== Mipp2 (Multiple inositol polyphosphate phosphatase 1), Drosophila melanogaster ==

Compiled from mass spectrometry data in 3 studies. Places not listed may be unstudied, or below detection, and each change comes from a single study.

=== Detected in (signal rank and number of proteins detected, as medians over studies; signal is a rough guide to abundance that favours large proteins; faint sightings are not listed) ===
- S2R+ cells  rank 2700 of 4200 (1 study)
- testis  rank 3600 of 5700 (1 study)

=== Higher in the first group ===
- POLγ exonuclease-deficient mtDNA mutator vs tamas wild-type control — fat body of third instar Drosophila melanogaster larvae — 1.8x (n=4)
- POLγ exonuclease-deficient mtDNA mutator vs tamas wild-type control — whole third instar Drosophila melanogaster larvae — 2.1x (n=4)